== XP_001928934.3 C->U-editing enzyme APOBEC-2, Sus scrofa ==

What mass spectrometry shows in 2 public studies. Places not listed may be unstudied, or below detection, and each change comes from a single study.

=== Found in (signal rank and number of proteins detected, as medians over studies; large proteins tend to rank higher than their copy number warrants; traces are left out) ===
triceps brachii muscle: no. 110 of 950 (1 study)
skeletal muscle: no. 160 of 1800 (2 studies, 130 to 180)
biceps femoris muscle: no. 110 of 910 (1 study)
skeletal muscle (thigh): no. 180 of 1700 (1 study)
skeletal muscle (upper arm): no. 190 of 1600 (1 study)
heart: no. 470 of 1300 (2 studies, 390 to 540)